Zymomonas mobilis ZMO1276 Uncharacterized protein

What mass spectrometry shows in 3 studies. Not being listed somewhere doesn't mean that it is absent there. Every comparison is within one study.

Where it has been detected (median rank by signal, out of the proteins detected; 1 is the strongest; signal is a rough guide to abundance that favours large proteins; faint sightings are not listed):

* cultured cells: #1000 of 1700 (1 study)

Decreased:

* aerobic vs anaerobic growth, rich medium, stationary phase — Zymomonas mobilis ZM4 cells grown in rich medium with glucose — quantified only in RMG anaerobic stationary (n=3)
* ammonium-limited shift to N2 fixation (2 h) vs ammonium-replete control at 2 h — anaerobic minimal-medium cultures of Zymomonas mobilis ZM4 grown on glucose — 1.9x (n=2)
* 0.6 M ethanol vs untreated minimal medium — Zymomonas mobilis ZM4 cultures grown anaerobically — 1.7x (n=3)
* 0.8 M ethanol vs untreated minimal medium — Zymomonas mobilis ZM4 cultures grown anaerobically — 2.6x (n=3)